Serum proteome of healthy adult rats without joint surgery (1 to 402 of 1207)

Blood serum was taken from adult rats that had no osteoarthritis surgery. They served as normal controls in a study of low-intensity pulsed ultrasound as a treatment for osteoarthritis. In that study, osteoarthritis was induced in other rats by cutting the anterior cruciate ligament and partly removing the medial meniscus. Serum is the fluid left after blood clots, so it lacks fibrinogen but contains factors released by platelets during clotting.

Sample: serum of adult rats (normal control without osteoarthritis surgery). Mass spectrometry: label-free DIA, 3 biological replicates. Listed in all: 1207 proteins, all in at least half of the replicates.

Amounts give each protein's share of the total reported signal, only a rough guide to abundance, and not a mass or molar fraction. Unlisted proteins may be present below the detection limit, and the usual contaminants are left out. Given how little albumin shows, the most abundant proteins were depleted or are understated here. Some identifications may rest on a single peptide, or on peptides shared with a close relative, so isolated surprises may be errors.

LOC367586 (LOC367586 protein): 4.3%; Alb (Albumin): 4%; A1i3 (Alpha-1-inhibitor 3): 3%; B2RZB2 (Immunoglobulin kappa light chain-like): 2.7%; A1m (Alpha-1-macroglobulin): 2.5%; Hpx (Hemopexin): 2.4%; Tf (Serotransferrin): 2.3%; Apoa1 (Apolipoprotein A-I): 2.1%; Serpina1 (Alpha-1-antiproteinase): 2.1%; Igh-6 (Igh-6 protein): 1.8%; ENSRNOG00000064589 (Ig-like domain-containing protein): 1.7%; C3 (Complement C3): 1.7%; Igh-1a (Ig gamma-2B chain C region): 1.7%; Serpina3k (Serine protease inhibitor A3K): 1.4%.
Mug1 (Murinoglobulin-1): 1.3%; Apoe (Apolipoprotein E): 1.2%; Serpina3l (Serine protease inhibitor A3L): 1.2%; Ahsg (Alpha-2-HS-glycoprotein): 1.1%; Plg (Plasminogen): 1.1%; Apoh (Beta-2-glycoprotein 1): 1.1%; Vtn (Vitronectin): 0.99%; Hrg (Histidine-rich glycoprotein): 0.98%; Crp (Pentaxin): 0.91%; Ambp (Protein AMBP): 0.84%; Ighg (Ighg protein): 0.83%; C4 (Complement C4): 0.82%; Cfh (Complement factor H): 0.78%; AABR07061001.1 (Ig-like domain-containing protein): 0.76%.
Gpx3 (Glutathione peroxidase 3): 0.75%; ENSRNOG00000067273 (Ig-like domain-containing protein): 0.73%; Itih3 (Inter-alpha-trypsin inhibitor heavy chain H3): 0.72%; Itih4 (Inter alpha-trypsin inhibitor, heavy chain 4): 0.71%; A0A142BM04 (Anti-F4/80 kappa light chain variable region): 0.71%; Ces1c (Carboxylesterase 1C): 0.67%; Apoa4 (Apolipoprotein A-IV): 0.63%; C4bpa (C4b-binding protein alpha chain): 0.6%; Serpina3n (Serine protease inhibitor A3N): 0.59%; ENSRNOG00000066380 (Ig-like domain-containing protein): 0.58%; Gsn (Gelsolin): 0.57%; ENSRNOG00000064086 (Ig-like domain-containing protein): 0.56%; Pf4 (Platelet factor 4): 0.53%; F2 (Prothrombin): 0.51%.
Cfb (Complement factor B): 0.49%; Inhca (Similar to RIKEN cDNA 1300017J02): 0.48%; Fn1 (Fibronectin): 0.44%; P20762 (Ig gamma-2C chain C region): 0.43%; Thbs1 (Thrombospondin 1): 0.43%; Apoc1 (Apolipoprotein C-I): 0.43%; Itih2 (Inter-alpha-trypsin inhibitor heavy chain 2): 0.41%; Serpinf2 (Serpin family F member 2): 0.38%; LOC681544 (RCG36507, isoform CRA_a): 0.36%; ENSRNOG00000065952 (Ig-like domain-containing protein): 0.36%; C9 (Complement component C9): 0.36%; Clu (Clusterin): 0.35%; Agt (Angiotensinogen): 0.35%; ENSRNOG00000064181 (Ig-like domain-containing protein): 0.34%.
RGD1564696 (Ig-like domain-containing protein): 0.34%; ENSRNOG00000069088 (Ig-like domain-containing protein): 0.34%; ENSRNOG00000063340 (Ig-like domain-containing protein): 0.33%; Apoc3 (Apolipoprotein C-III): 0.33%; ENSRNOG00000067894 (Ig-like domain-containing protein): 0.33%; ENSRNOG00000062762 (Ig-like domain-containing protein): 0.33%; ENSRNOG00000068921 (Ig-like domain-containing protein): 0.32%; ENSRNOG00000062392 (Ig-like domain-containing protein): 0.32%; Kng1 (Kininogen-1): 0.32%; ENSRNOG00000066406 (Ig-like domain-containing protein): 0.31%; Serpinc1 (Antithrombin-III): 0.31%; Itih1 (Inter-alpha trypsin inhibitor, heavy chain 1 (Predicted), isoform CRA_a): 0.31%; F12 (Coagulation factor XII): 0.31%; ENSRNOG00000066281 (Ig-like domain-containing protein): 0.3%.
C5 (Complement C5): 0.3%; Cpamd8 (C3 and PZP-like, alpha-2-macroglobulin domain-containing 8): 0.3%; ENSRNOG00000069249 (Ig-like domain-containing protein): 0.29%; Serpina6 (Corticosteroid-binding globulin): 0.29%; ENSRNOG00000066971 (Ig-like domain-containing protein): 0.29%; Apoa2 (Apolipoprotein A-II): 0.28%; Gc (Vitamin D-binding protein): 0.27%; Cfi (Complement factor I): 0.27%; RGD1565617 (Similar to Ig variable region, light chain): 0.27%; ENSRNOG00000071026 (Ig-like domain-containing protein): 0.27%; ENSRNOG00000070192 (Ig-like domain-containing protein): 0.26%; AABR07034730.2 (Ig-like domain-containing protein): 0.25%; AABR07060872.1 (Ig kappa chain V region): 0.25%; Hp (Haptoglobin): 0.25%.
ENSRNOG00000067934 (Ig-like domain-containing protein): 0.25%; C1qa (Complement C1q subcomponent subunit A): 0.25%; Serpina4 (Serpin family A member 4): 0.25%; Cfhr4 (Complement factor H-related protein): 0.24%; ENSRNOG00000066904 (IGv domain-containing protein): 0.24%; Apob (Apolipoprotein B-100): 0.23%; Jchain (Immunoglobulin joining chain): 0.23%; Hps5 (Hermansky-Pudlak syndrome 5 protein homolog): 0.23%; C8a (Complement C8 alpha chain): 0.23%; ENSRNOG00000069193 (Ig-like domain-containing protein): 0.22%; Kng2l1 (Kng2 protein): 0.22%; Pon1 (Serum paraoxonase/arylesterase 1): 0.22%; Cp (Ceruloplasmin): 0.22%; AABR07065823.2 (Ig-like domain-containing protein): 0.22%.
Igkvl-ps6 (IGv domain-containing protein): 0.22%; Cd5l (CD5 antigen-like): 0.22%; ENSRNOG00000067079 (Ig-like domain-containing protein): 0.22%; Serping1 (Plasma protease C1 inhibitor): 0.21%; ENSRNOG00000070247 (Ig-like domain-containing protein): 0.2%; Hbb (Hemoglobin subunit beta-1): 0.2%; Apoc2 (Apolipoprotein C-II): 0.2%; Cpn1 (Carboxypeptidase N catalytic chain): 0.2%; Ttr (Transthyretin): 0.19%; Cfp (Complement factor properdin): 0.19%; C1qb (Complement C1q subcomponent subunit B): 0.19%; ENSRNOG00000068059 (Ig-like domain-containing protein): 0.19%; Rbp4 (Retinol-binding protein 4): 0.19%; Klkb1 (Plasma kallikrein): 0.19%.
Kng2 (Kininogen 2): 0.19%; C1qc (Complement C1q subcomponent subunit C): 0.19%; ENSRNOG00000069828 (Ig-like domain-containing protein): 0.19%; ENSRNOG00000068865 (Ig-like domain-containing protein): 0.18%; Fetub (Fetuin-B): 0.17%; ENSRNOG00000065040 (Ig-like domain-containing protein): 0.17%; Apon (Apolipoprotein N): 0.17%; Q5VLR6 (BWK3): 0.17%; Afm (Afamin): 0.17%; ENSRNOG00000064886 (Ig-like domain-containing protein): 0.17%; ENSRNOG00000067551 (Ig-like domain-containing protein): 0.17%; Lcn12 (Complement component 8, gamma polypeptide (Predicted), isoform CRA_b): 0.16%; ENSRNOG00000064930 (Ig-like domain-containing protein): 0.16%; RGD1563231 (Similar to immunoglobulin kappa-chain VK-1): 0.16%.
AABR07065814.2 (Ig-like domain-containing protein): 0.16%; Serpinf1 (Serpin family F member 1): 0.16%; Serpind1 (Heparin cofactor 2): 0.15%; ENSRNOG00000070415 (Ig-like domain-containing protein): 0.15%; F1LQT4 (CPN2 Carboxypeptidase): 0.15%; Proz (Proz protein): 0.15%; Fgl2 (Fibrinogen-like 2): 0.15%; C8b (Complement component C8 beta chain): 0.14%; C1r (Complement subcomponent C1r): 0.14%; ENSRNOG00000068347 (Ig-like domain-containing protein): 0.14%; ENSRNOG00000063329 (Ig-like domain-containing protein): 0.14%; ENSRNOG00000064697 (Ig-like domain-containing protein): 0.14%; ENSRNOG00000066785 (Ig-like domain-containing protein): 0.14%; Hbb-b1 (Beta-glo): 0.14%.
Igfals (Insulin-like growth factor binding protein, acid labile subunit, isoform CRA_a): 0.13%; ENSRNOG00000064041 (Ig-like domain-containing protein): 0.13%; C1s (Complement C1s subcomponent): 0.13%; Hbe1 (Epsilon 1 globin): 0.13%; LOC100363522 (Ig-like domain-containing protein): 0.13%; ENSRNOG00000062853 (Ig-like domain-containing protein): 0.13%; ENSRNOG00000065670 (Ig-like domain-containing protein): 0.13%; ENSRNOG00000063277 (Ig-like domain-containing protein): 0.13%; Pla2g2a (Platelet phospholipase A2): 0.13%; Pglyrp2 (Peptidoglycan recognition protein 2): 0.13%; ENSRNOG00000064207 (Ig-like domain-containing protein): 0.13%; ENSRNOG00000065156 (Ig-like domain-containing protein): 0.13%; ENSRNOG00000068499 (Ig-like domain-containing protein): 0.13%; Serpina10 (Protein Z-dependent protease inhibitor): 0.12%.
Mug2 (Murinoglobulin-2): 0.12%; F13b (Coagulation factor XIII B chain): 0.12%; B2m (Beta-2-microglobulin): 0.12%; ENSRNOG00000070169 (Ig-like domain-containing protein): 0.12%; ENSRNOG00000062976 (Ig-like domain-containing protein): 0.12%; ENSRNOG00000070949 (Ig-like domain-containing protein): 0.12%; Mbl1 (Mannose-binding protein A): 0.12%; ENSRNOG00000070189 (Ig-like domain-containing protein): 0.12%; Cfhr1 (Complement factor H-related 1): 0.12%; Q9ERF0 (Complement component 7): 0.11%; ENSRNOG00000066814 (Ig-like domain-containing protein): 0.11%; P01883 (Ig delta chain C region): 0.11%; ENSRNOG00000066203 (Ig-like domain-containing protein): 0.11%; ENSRNOG00000065406 (Ig-like domain-containing protein): 0.11%.
AABR07065782.1 (Ig-like domain-containing protein): 0.11%; Azgp1 (Zinc-alpha-2-glycoprotein): 0.11%; ENSRNOG00000063615 (Ig-like domain-containing protein): 0.11%; AABR07060971.1 (Ig-like domain-containing protein): 0.11%; ENSRNOG00000067883 (Ig-like domain-containing protein): 0.11%; Pros1 (Vitamin K-dependent protein S): 0.11%; Clec3b (C-type lectin domain family 3, member B): 0.11%; F10 (Coagulation factor X): 0.1%; Ppbp (CXC chemokine RTCK1): 0.1%; Gpld1 (Phosphatidylinositol-glycan-specific phospholipase D): 0.1%; C4b (Complement C4B (Chido blood group)): 0.1%; AC109901.2 (Ig-like domain-containing protein): 0.096%; Tpm1 (Tropomyosin alpha-1 chain): 0.096%; ENSRNOG00000065855 (Ig-like domain-containing protein): 0.095%.
F5 (Coagulation factor V): 0.095%; C6 (Complement component C6): 0.095%; Masp2 (Mannan-binding lectin serine peptidase 2): 0.094%; ENSRNOG00000064245 (Ig-like domain-containing protein): 0.093%; Tpm4 (Tropomyosin alpha-4 chain): 0.093%; Cpb2 (Carboxypeptidase B2): 0.092%; ENSRNOG00000065115 (Ig-like domain-containing protein): 0.091%; Apom (Apolipoprotein M): 0.091%; Lum (Lumican): 0.089%; ENSRNOG00000070721 (Ig-like domain-containing protein): 0.089%; ENSRNOG00000069838 (Ig-like domain-containing protein): 0.089%; Apcs (Serum amyloid P-component): 0.089%; F9 (Coagulation factor IX): 0.089%; ENSRNOG00000066431 (Ig-like domain-containing protein): 0.088%.
Q6LE95 (Kininogen): 0.086%; ENSRNOG00000069088 (Ig-like domain-containing protein): 0.085%; Selenop (Selenoprotein P): 0.085%; ENSRNOG00000068221 (Ig-like domain-containing protein): 0.084%; Acta2 (Actin, aortic smooth muscle): 0.082%; Mug2 (Murinoglobulin-2): 0.08%; ENSRNOG00000065690 (Ig-like domain-containing protein): 0.08%; LOC100361705 (Ig-like domain-containing protein): 0.08%; ENSRNOG00000070816 (Ig-like domain-containing protein): 0.078%; Ighm (Immunoglobulin heavy constant epsilon): 0.077%; ENSRNOG00000063193 (Ig-like domain-containing protein): 0.076%; Tln1 (Talin 1): 0.075%; ENSRNOG00000064061 (Ig-like domain-containing protein): 0.069%; Tuba1a (Tubulin alpha-1A chain): 0.069%.
ENSRNOG00000067603 (Ig-like domain-containing protein): 0.068%; ENSRNOG00000069898 (Ig-like domain-containing protein): 0.068%; Actn1 (Alpha-actinin-1): 0.067%; ENSRNOG00000070565 (Ig-like domain-containing protein): 0.067%; ENSRNOG00000069427 (IGv domain-containing protein): 0.066%; Ecm1 (Extracellular matrix protein 1): 0.065%; ENSRNOG00000071091 (Ig-like domain-containing protein): 0.065%; Fermt3 (FERM domain-containing kindlin 3): 0.064%; ENSRNOG00000063035 (Ig-like domain-containing protein): 0.063%; ENSRNOG00000063550 (Ig-like domain-containing protein): 0.063%; Rpap2 (RNA polymerase II subunit B1 CTD phosphatase Rpap2): 0.062%; C4bpb (C4b-binding protein beta chain): 0.061%; ENSRNOG00000068610 (Ig-like domain-containing protein): 0.06%; ENSRNOG00000062609 (Ig-like domain-containing protein): 0.059%.
Cfhr2 (Complement factor H-related 2): 0.059%; LOC100360610 (Ig-like domain-containing protein): 0.059%; AABR07060980.1 (Ig-like domain-containing protein): 0.059%; masp1-3 (MASP-3 protein): 0.059%; Timp3 (Metalloproteinase inhibitor 3): 0.058%; R3hdm2 (R3H domain-containing 2): 0.057%; ENSRNOG00000071049 (Ig-like domain-containing protein): 0.057%; Gapdh (Glyceraldehyde-3-phosphate dehydrogenase): 0.057%; A2m (Alpha-2-macroglobulin): 0.057%; ENSRNOG00000062608 (Ig-like domain-containing protein): 0.056%; C2 (Complement C2): 0.055%; ENSRNOG00000065237 (Ig-like domain-containing protein): 0.053%; LOC100360761 (Ig-like domain-containing protein): 0.052%; LOC500180 (Ig-like domain-containing protein): 0.05%.
ENSRNOG00000063422 (Ig-like domain-containing protein): 0.05%; ENSRNOG00000062657 (Ig-like domain-containing protein): 0.05%; Fcn1 (Ficolin-1): 0.049%; Angpt1 (Angiopoietin-1): 0.049%; ENSRNOG00000066470 (Ig-like domain-containing protein): 0.049%; Tubb5 (Tubulin beta-5 chain): 0.049%; Gp5 (Glycoprotein 5, platelet): 0.046%; ENSRNOG00000071189: 0.046%; ENSRNOG00000068441 (Ig-like domain-containing protein): 0.046%; Apoc4 (Apolipoprotein C-IV): 0.046%; LOC100361907 (Cfh protein): 0.045%; Proc (Vitamin K-dependent protein C): 0.044%; LOC100911032 (Ig-like domain-containing protein): 0.044%; ENSRNOG00000065459 (Ig-like domain-containing protein): 0.044%.
F13a1 (Coagulation factor XIII A chain): 0.044%; Fga (Fibrinogen alpha chain): 0.044%; Mst1 (Macrophage-stimulating 1): 0.044%; ENSRNOG00000065191 (Ig-like domain-containing protein): 0.043%; Mbl2 (Mannose-binding protein C): 0.042%; Psma1 (Proteasome subunit alpha type-1): 0.042%; Flna (Filamin A): 0.041%; Nfkbiz (NFKB inhibitor zeta): 0.04%; ENSRNOG00000070455 (Ig-like domain-containing protein): 0.04%; ENSRNOG00000066643 (Ig-like domain-containing protein): 0.04%; ENSRNOG00000069071 (Ig-like domain-containing protein): 0.039%; LOC100365438 (Ig-like domain-containing protein): 0.039%; Tuba4a (Tubulin alpha-4A chain): 0.039%; ENSRNOG00000069828 (Ig-like domain-containing protein): 0.039%.
Psmb5 (Proteasome subunit beta): 0.038%; Ldha (L-lactate dehydrogenase A chain): 0.038%; A2NB79 (Productively rearranged V-lambda-1): 0.037%; ENSRNOG00000069405 (Ig-like domain-containing protein): 0.037%; F11 (Coagulation factor XI): 0.037%; LOC360919 (Similar to alpha-fetoprotein): 0.037%; Xdh (Xanthine dehydrogenase/oxidase): 0.036%; Ighm (Immunoglobulin heavy constant epsilon): 0.036%; ENSRNOG00000063859 (Ig-like domain-containing protein): 0.035%; ENSRNOG00000065283 (Ig-like domain-containing protein): 0.035%; ENSRNOG00000070891 (Ig-like domain-containing protein): 0.035%; ENSRNOG00000068055 (Ig-like domain-containing protein): 0.035%; Habp2 (Factor VII-activating protease): 0.034%; AABR07065808.1 (Ig-like domain-containing protein): 0.034%.
Bin2 (Bridging integrator 2): 0.033%; Il1rap (Interleukin-1 receptor accessory protein): 0.033%; Adipoq (Adiponectin, C1Q and collagen domain-containing): 0.033%; Masp1 (Mannan-binding lectin serine protease 1): 0.033%; ENSRNOG00000070729 (Ig-like domain-containing protein): 0.033%; Hspa5 (Endoplasmic reticulum chaperone BiP): 0.033%; ENSRNOG00000064806 (Ig-like domain-containing protein): 0.032%; Tagln2 (Transgelin-2): 0.032%; Ca2 (Carbonic anhydrase 2): 0.032%; Pfn1 (Profilin-1): 0.032%; ENSRNOG00000070134 (Ig-like domain-containing protein): 0.031%; LOC100360848 (Ig-like domain-containing protein): 0.031%; ENSRNOG00000071163 (Ig-like domain-containing protein): 0.031%; ENSRNOG00000070047 (Ig-like domain-containing protein): 0.031%.
Igf1 (Insulin-like growth factor 1): 0.031%; Actg1 (Actin, cytoplasmic 2): 0.031%; Pkm (Pyruvate kinase PKM): 0.031%; Tgfbi (Transforming growth factor-beta-induced protein ig-h3): 0.031%; Lyz1 (Lysozyme C-1): 0.03%; Fgg (Fibrinogen gamma chain): 0.03%; ENSRNOG00000067516 (Ig-like domain-containing protein): 0.029%; Mmrn1 (Multimerin 1): 0.029%; Clic4 (Chloride intracellular channel protein 4): 0.029%; ENSRNOG00000067056 (Ig-like domain-containing protein): 0.028%; AABR07034730.3 (Ig-like domain-containing protein): 0.028%; Tubb1 (Tubulin beta chain): 0.028%; Pltp (Phospholipid transfer protein): 0.028%; ENSRNOG00000066812 (Ig-like domain-containing protein): 0.028%.
LOC100361052 (Ig-like domain-containing protein): 0.027%; Fgb (Fibrinogen beta chain): 0.027%; Igkvl-ps2 (Ig-like domain-containing protein): 0.027%; ENSRNOG00000065160 (Ig-like domain-containing protein): 0.027%; F8SQR6 (Immunglobulin heavy chain variable region): 0.026%; A0A142BM03 (Anti-F4/80 heavy chain variable region): 0.026%; Cap1 (Adenylyl cyclase-associated protein 1): 0.026%; Man1a1 (alpha-1,2-Mannosidase): 0.026%; AABR07051565.1 (Ig-like domain-containing protein): 0.026%; ENSRNOG00000068381 (Ig-like domain-containing protein): 0.025%; P01681 (Ig kappa chain V region S211): 0.025%; Igfbp3 (Insulin-like growth factor-binding protein 3): 0.025%; Cfl1 (Cofilin-1): 0.025%; ENSRNOG00000063876 (Ig-like domain-containing protein): 0.025%.
Cycs (Cytochrome c, somatic): 0.024%; Plek (Pleckstrin): 0.024%; Hspa8 (Heat shock cognate 71 kDa protein): 0.024%; Gp1ba (Glycoprotein Ib platelet subunit alpha): 0.024%; Tpm3 (Tropomyosin alpha-3 chain): 0.024%; LOC120102889 (Major urinary protein): 0.024%; Aldoa (Fructose-bisphosphate aldolase A): 0.023%; Parvb (Parvin, beta): 0.023%; ENSRNOG00000064085 (Ig-like domain-containing protein): 0.023%; ENSRNOG00000070244 (Ig-like domain-containing protein): 0.023%; Tmsb4x (Thymosin beta-4): 0.023%; Btd (Biotinidase): 0.023%; Mdh1 (Malate dehydrogenase, cytoplasmic): 0.023%; Ass1 (Argininosuccinate synthase): 0.023%.
Ywhaz (14-3-3 protein zeta/delta): 0.023%; Mcpt2 (Mast cell protease 2): 0.023%; Srgn (Serglycin): 0.022%; ENSRNOG00000068013 (Ig-like domain-containing protein): 0.022%; ENSRNOG00000067679 (Ig-like domain-containing protein): 0.022%; Nme2 (Nucleoside diphosphate kinase B): 0.022%; Cnn1 (Calponin-1): 0.021%; Psma6 (Proteasome subunit alpha type-6): 0.021%; Lbp (Lipopolysaccharide-binding protein): 0.021%; Gucy1b1 (Guanylate cyclase soluble subunit beta-1): 0.021%; ENSRNOG00000066892 (Ig-like domain-containing protein): 0.021%; Minpp1 (Multiple inositol polyphosphate phosphatase 1): 0.021%; AABR07065789.1 (Ig-like domain-containing protein): 0.021%; ENSRNOG00000068908 (Ig-like domain-containing protein): 0.021%.
Gstm1 (Glutathione S-transferase Mu 1): 0.021%; Coro1a (Coronin-1A): 0.021%; Tubb2a (Tubulin beta-2A chain): 0.02%; Aldob (Fructose-bisphosphate aldolase B): 0.02%; LOC100911413 (Deleted in malignant brain tumors 1 protein): 0.02%; Rap1b (Ras-related protein Rap-1b): 0.02%; Pde5a (Phosphodiesterase): 0.02%; Psap (Prosaposin): 0.02%; Trap1 (Heat shock protein 75 kDa, mitochondrial): 0.02%; Orm1 (Alpha-1-acid glycoprotein): 0.019%; Hgfac (HGF activator): 0.019%; Slc4a1 (Band 3 anion transport protein): 0.019%; Myh9 (Myosin-9): 0.019%; Igh-6-ps1 (Ig-like domain-containing protein): 0.019%.
Myl6 (Myosin light polypeptide 6): 0.019%; ENSRNOG00000068648 (Ig-like domain-containing protein): 0.018%; ENSRNOG00000068413 (Ig-like domain-containing protein): 0.018%; Icoslg (Inducible T-cell co-stimulator ligand): 0.018%; Fgl1 (Fibrinogen-like protein 1): 0.017%; ENSRNOG00000068649 (Ig-like domain-containing protein): 0.017%; Igfbp5 (Insulin-like growth factor-binding protein 5): 0.017%; Fcgbp (Fc gamma-binding protein): 0.017%; ENSRNOG00000070810 (Ig-like domain-containing protein): 0.016%; Cst3 (Cystatin-C): 0.016%; Rnf207 (RING finger protein 207): 0.016%; LOC100361706 (Lambda-chain C1-region-like): 0.016%; Postn (Periostin isoform R1): 0.016%; Hsp90ab1 (Heat shock protein HSP 90-beta): 0.016%.
Rnase4 (Ribonuclease 4): 0.016%; Psma5 (Proteasome subunit alpha type): 0.016%; Serpine2 (Glia-derived nexin): 0.016%; ENSRNOG00000070812 (Ig-like domain-containing protein): 0.016%; Fbln1 (Fibulin-1): 0.015%; ENSRNOG00000069491 (Ig-like domain-containing protein): 0.015%; AABR07034736.1 (Ig-like domain-containing protein): 0.015%; Col1a1 (Collagen alpha-1(I) chain): 0.015%; Tubal3 (Tubulin alpha chain): 0.015%; ENSRNOG00000063672 (Ig-like domain-containing protein): 0.015%; Hspg2 (Heparan sulfate proteoglycan 2): 0.015%; Ilk (Scaffold protein ILK): 0.015%; ENSRNOG00000063148 (Ig-like domain-containing protein): 0.015%; Capn2 (Calpain-2 catalytic subunit): 0.015%.
ENSRNOG00000066926 (Ig-like domain-containing protein): 0.015%; Msn (Moesin): 0.015%; Efemp1 (EGF-containing fibulin-like extracellular matrix protein 1): 0.014%; Vcl (Vinculin): 0.014%; Hbe2 (Epsilon 2 globin): 0.014%; Plac8 (Placenta-specific 8): 0.014%; Psma4 (Proteasome subunit alpha type-4): 0.014%; Wdr1 (WD repeat-containing protein 1): 0.014%; ENSRNOG00000063638 (Ig-like domain-containing protein): 0.014%; ENSRNOG00000070662 (Ig-like domain-containing protein): 0.014%.

Albumin and a large set of protease inhibitors rank high, including alpha-1-inhibitor 3, alpha-1-macroglobulin, murinoglobulin-1 and several serpins, alongside an immunoglobulin kappa light chain, hemopexin, transferrin, apolipoproteins, complement proteins and immunoglobulins. Platelet factor 4 and thrombospondin 1 most likely come from platelets activated during clotting, and the hemoglobin chains point to some red cell lysis. C-reactive protein (pentaxin) ranks high, which is expected because rats carry it in serum at high levels even without inflammation. Values are each protein's share of the total signal, not absolute amounts.